# N-Acetylasparagine

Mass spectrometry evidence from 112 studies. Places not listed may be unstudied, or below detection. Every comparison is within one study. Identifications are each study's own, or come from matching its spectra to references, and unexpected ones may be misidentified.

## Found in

* blood plasma (Homo sapiens) | 9 studies
* blood serum (Mus musculus) | 9 studies
* liver (Mus musculus) | 9 studies
* blood serum (Homo sapiens) | 8 studies
* urine (Homo sapiens) | 7 studies
* blood plasma (Mus musculus) | 6 studies
* feces (Homo sapiens) | 4 studies
* cecal contents (Mus musculus) | 3 studies
* lung (Mus musculus) | 3 studies
* heart (Mus musculus) | 3 studies
* kidney (Mus musculus) | 3 studies
* skeletal muscle (Bos taurus) | 2 studies
* L1 larva (Caenorhabditis elegans) | 2 studies
* liver (Homo sapiens) | 2 studies
* feces (Mus musculus) | 2 studies
* CD8+ T cells (Mus musculus) | 2 studies
* colon contents (Mus musculus) | 2 studies
* frontal cortex (Mus musculus) | 2 studies
* right ventricle (Rattus norvegicus) | 2 studies
* aortic endothelial cells (Bos taurus) | 1 study
* blood plasma (Canis lupus familiaris) | 1 study
* feces (Canis lupus familiaris) | 1 study
* mother bulb (Corydalis yanhusuo) | 1 study
* son bulb (Corydalis yanhusuo) | 1 study
* cultured cells (Cryptococcus neoformans) | 1 study
* larva (Danio rerio) | 1 study
* brain (Danio rerio) | 1 study
* eye (Danio rerio) | 1 study
* fin (Danio rerio) | 1 study
* heart (Danio rerio) | 1 study
* intestine (Danio rerio) | 1 study
* liver (Danio rerio) | 1 study
* muscle (Danio rerio) | 1 study
* blood serum (Danio rerio) | 1 study
* fruit (Eriobotrya japonica) | 1 study
* edible part (Fragaria x ananassa) | 1 study
* edible part (Glycine max) | 1 study
* pancreas (Homo sapiens) | 1 study
* saliva (Homo sapiens) | 1 study
* blood serum (Homo sapiens with Plasmodium falciparum) | 1 study
* HOG cells (Homo sapiens) | 1 study
* blood (Homo sapiens) | 1 study
* neutrophils (Homo sapiens) | 1 study
* fallopian tube epithelial cells (Homo sapiens) | 1 study
* ovarian cancer cells (Homo sapiens) | 1 study
* left ventricle (Homo sapiens) | 1 study
* cerebrospinal fluid (Homo sapiens) | 1 study
* primary tumor (Homo sapiens) | 1 study
* metastatic tumor (Homo sapiens) | 1 study
* CAR-T cells (Homo sapiens) | 1 study
* IMR-90 cells (Homo sapiens) | 1 study
* clear cell renal cell carcinoma (Homo sapiens) | 1 study
* kidney (Homo sapiens) | 1 study
* lymphoblastoid cell lines (Homo sapiens) | 1 study
* neural progenitor cells (Homo sapiens) | 1 study
* iPSC-derived neural progenitor cells (Homo sapiens) | 1 study
* iPSC-derived forebrain excitatory neurons (Homo sapiens) | 1 study
* blood serum (Macaca fascicularis) | 1 study
* hepatic portal vein serum (Macaca fascicularis) | 1 study
* cecal contents (Mus musculus with Clostridioides difficile) | 1 study
* kidney cortex (Mus musculus) | 1 study
* cecal contents (Mus musculus with Bacteroides thetaiotaomicron with Collinsella aerofaciens with Eubacterium rectale with Parabacteroides distasonis with Edwardsiella tarda) | 1 study
* cecal contents (Mus musculus with Bacteroides thetaiotaomicron with Collinsella aerofaciens with Eubacterium rectale with Parabacteroides distasonis with Edwardsiella tarda with Clostridium sporogenes) | 1 study
* cecal contents (Mus musculus with Bacteroides thetaiotaomicron) | 1 study
* cecal contents (Mus musculus with Citrobacter portucalensis) | 1 study
* feces (Mus musculus with Bacteroides thetaiotaomicron with Collinsella aerofaciens with Eubacterium rectale with Parabacteroides distasonis with Edwardsiella tarda) | 1 study
* feces (Mus musculus with Bacteroides thetaiotaomicron with Collinsella aerofaciens with Eubacterium rectale with Parabacteroides distasonis with Edwardsiella tarda with Clostridium sporogenes) | 1 study
* feces (Mus musculus with Bacteroides thetaiotaomicron) | 1 study
* feces (Mus musculus with Citrobacter portucalensis) | 1 study
* urine (Mus musculus with Bacteroides thetaiotaomicron) | 1 study
* urine (Mus musculus with Clostridium sporogenes) | 1 study
* urine (Mus musculus with Anaerostipes sp.) | 1 study
* urine (Mus musculus with Citrobacter portucalensis) | 1 study
* blood plasma (Mus musculus with Plasmodium chabaudi) | 1 study
* CD4+ T cells (Mus musculus) | 1 study
* cerebrospinal fluid (Mus musculus) | 1 study
* intestinal epithelial cells (Mus musculus) | 1 study
* kidney epithelial cells (Mus musculus) | 1 study
* spleen B cells (Mus musculus) | 1 study
* cultured kidney cells (Mus musculus) | 1 study
* small intestine (Mus musculus) | 1 study
* embryonic liver (Mus musculus) | 1 study
* embryonic cerebrospinal fluid (Mus musculus) | 1 study
* colon mucosa (Mus musculus) | 1 study
* quadriceps muscle (Mus musculus) | 1 study
* stomach contents (Mus musculus) | 1 study
* proximal small intestine contents (Mus musculus) | 1 study
* mid small intestine contents (Mus musculus) | 1 study
* distal small intestine contents (Mus musculus) | 1 study
* brain (Mus musculus) | 1 study
* bronchoalveolar lavage fluid (Mus musculus) | 1 study
* extensor digitorum longus muscle (Mus musculus) | 1 study
* soleus muscle (Mus musculus) | 1 study
* MPNST cell lines (Mus musculus) | 1 study
* astrocytes (Mus musculus) | 1 study
* small cell lung cancer cells (Mus musculus) | 1 study
* colon (Mus musculus) | 1 study
* edible part (Ocimum basilicum) | 1 study
* edible part (Phaseolus vulgaris) | 1 study
* fruit (Phoenix dactylifera) | 1 study
* fruit (Prunus armeniaca) | 1 study
* hippocampus (Rattus norvegicus) | 1 study
* lung (Rattus norvegicus) | 1 study
* blood plasma (Rattus norvegicus) | 1 study
* adult female worms (Schistosoma mansoni) | 1 study
* edible part (Spinacia oleracea) | 1 study
* feces (microbial community with Homo sapiens) | 1 study

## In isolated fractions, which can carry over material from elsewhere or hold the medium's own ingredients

* cultured cells, culture medium (Acutalibacter muris) | 1 study
* cultured cells, culture medium (Akkermansia muciniphila) | 1 study
* cultured cells, culture medium (Bacteroides caecimuris) | 1 study
* cultured cells, culture medium (Bifidobacterium animalis) | 1 study
* cultured cells, culture medium (Blautia coccoides) | 1 study
* cultured cells, culture medium (Clostridium innocuum) | 1 study
* cultured cells, culture medium (Enterocloster clostridioformis) | 1 study
* cultured cells, culture medium (Enterococcus faecalis) | 1 study
* cultured cells, culture medium (Flavonifractor plautii) | 1 study
* neural progenitor cells, culture medium (Homo sapiens) | 1 study
* cultured cells, culture medium (Limosilactobacillus reuteri) | 1 study
* cultured cells, culture medium (Muribaculum intestinale) | 1 study
* heart interstitial fluid, interstitial fluid (Mus musculus) | 1 study
* kidney interstitial fluid, interstitial fluid (Mus musculus) | 1 study
* liver interstitial fluid, interstitial fluid (Mus musculus) | 1 study
* lung interstitial fluid, interstitial fluid (Mus musculus) | 1 study
* culture medium (Mus musculus) | 1 study

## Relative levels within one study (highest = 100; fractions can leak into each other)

* Mus musculus: kidney 100, liver 37, heart 19, lung 11
* Mus musculus: kidney interstitial fluid interstitial fluid 100, liver interstitial fluid interstitial fluid 79, heart interstitial fluid interstitial fluid 22, lung interstitial fluid interstitial fluid 18

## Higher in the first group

* bovine aortic endothelial cells | glutamine and glucose deprivation vs complete medium, 8 h | 8.5× (n=3)
* serum of male C57BL/6 STAM-model mice at 4 weeks of age | STZ plus high-fat diet (STAM) vs control at 4 weeks of age | 1.7× (n=5)
* serum of adult humans with gallstone disease vs serum of adult humans | gallstone disease with Liver-Gallbladder Damp-Heat syndrome vs healthy | 2.6× (n=28)
* activated splenic CD8+ T cells from mice, cultured 24 h with anti-CD3, anti-CD28 and IL-2 | Pgd knockout vs Pgd flox/flox control | 1.6× (n=3)
* cecal contents of adult male Swiss Webster mice | five-member bacterial community vs germ-free | 20× (n=9)
* cecal contents of adult male Swiss Webster mice | six-member bacterial community vs germ-free | 26× (n=9)
* cecal contents of adult male Swiss Webster mice | conventional microbiota vs germ-free | 35× (n=3)
* cecal contents of adult male Swiss Webster mice | Bacteroides thetaiotaomicron mono-colonization vs germ-free | 380× (n=4)
* cecal contents of adult male Swiss Webster mice | Citrobacter portucalensis mono-colonization vs germ-free | 4.5× (n=8)
* culture supernatant of Lactobacillus reuteri grown anaerobically in modified BHI broth vs uninoculated modified BHI broth processed like culture supernatants | Limosilactobacillus reuteri culture vs uninoculated medium | 13× (n=4)
* culture supernatant of Flavonifractor plautii grown anaerobically in modified BHI broth vs uninoculated modified BHI broth processed like culture supernatants | Flavonifractor plautii culture vs uninoculated medium | 3.2× (n=4)
* culture supernatant of Akkermansia muciniphila grown anaerobically in modified BHI broth vs uninoculated modified BHI broth processed like culture supernatants | Akkermansia muciniphila culture vs uninoculated medium | 2.6× (n=4)
* feces of adult male Swiss Webster mice | six-member bacterial community vs germ-free | 19× (n=3)
* feces of adult male Swiss Webster mice | conventional microbiota vs germ-free | 29× (n=3)
* feces of adult male Swiss Webster mice | Bacteroides thetaiotaomicron mono-colonization vs germ-free | 29× (n=4)
* feces of female C57BL/6J mice bearing subcutaneous tumors | high-cellulose purified diet with 8% inulin vs low-fiber purified diet, both with anti-PD-1 | 1.8× (n=6)
* intestinal epithelial cells from the proximal small intestine of adult Dars2 fl/fl mice | Dars2 knockout vs control, both Dars2 fl/fl mice given tamoxifen | 13× (n=8)
* human iPSC-derived forebrain excitatory neurons after 4 weeks of maturation | fragile X syndrome vs isogenic control | 2.2× (n=3)
* kidneys of newborn (P0) mice | prenatal rapamycin vs vehicle in Tsc1 knockout | 1.6× (n=5)
* whole 7-day-old zebrafish larvae | ndufs2-/- vs wild type | 130× (n=3)
* mother bulbs of field-grown Corydalis yanhusuo | maturity period vs expansion period | 1.9× (n=3)
* son bulbs of field-grown Corydalis yanhusuo | maturity period vs expansion period | 3.1× (n=3)
* urine of adult male Swiss Webster mice | conventional microbiota vs germ-free | 3.1× (n=3)

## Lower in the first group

* serum of adult male C57BL/6J mice | ozone vs air exposure, both on normal drinking water | 2× (n=8)
* serum of adult male C57BL/6J mice | antibiotic cocktail vs normal drinking water, both exposed to air | 1.6× (n=7)
* cecal content of cefoperazone-treated adult C57BL/6 mice | 30 h after C. difficile challenge vs before challenge | 3.4× (n=7)
* luminal contents of the cecum of C57BL/6 mice | amoxicillin vs vehicle | 2.2× (n=6)
* luminal contents of the colon of C57BL/6 mice | amoxicillin vs vehicle | 2.9× (n=5)
* culture supernatant of Turicimonas muris grown anaerobically in modified BHI broth vs uninoculated modified BHI broth processed like culture supernatants | Turicimonas muris culture vs uninoculated medium | 2.5× (n=4)
* Cryptococcus neoformans H99 cells grown in liquid culture | 20 mM phosphate vs low phosphate, both iron-replete, 6 h | 8.2× (n=4)
* luminal contents of the distal small intestine of C57BL/6 mice | amoxicillin vs vehicle | 1.7× (n=6)
* human HOG oligodendroglioma cells expressing empty vector | BAY 2402234 vs DMSO, in empty-vector cells | 3.2× (n=8)
* human HOG oligodendroglioma cells expressing IDH1 R132H | BAY 2402234 vs DMSO, in IDH1 R132H cells | 3.3× (n=8)
* kidneys of newborn (P0) mice | nephron progenitor Tsc1 knockout vs wild type, both vehicle | 1.6× (n=7)
* liver of adult male and female C57BL/6J mice | high-fat diet with 1.5% BHA vs high-fat diet alone | 6.1× (n=14)
* neutrophils isolated from human blood | severe vs mild COVID-19 | 1.6× (n=26)
* tumor tissue from people with fibrolamellar carcinoma vs liver tissue from people | primary fibrolamellar carcinoma vs adjacent non-malignant liver | 3.2× (n=6)
* small cell lung cancer cells derived from Rb1/Trp53 floxed (RP) mouse tumours | ASCL1-high neuroendocrine floaters vs ASCL1-low non-neuroendocrine stickers | 1.7× (n=10)

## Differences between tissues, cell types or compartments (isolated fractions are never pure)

* Mus musculus | kidney vs heart | 3.4× higher (n=8)
* Mus musculus interstitial fluid | kidney vs heart interstitial fluid | 3.5× higher (n=8)
* Mus musculus | liver vs heart | 1.6× higher (n=8)
* Mus musculus interstitial fluid | liver vs heart interstitial fluid | 2.5× higher (n=8)
* Mus musculus | lung vs heart | 1.7× lower (n=7)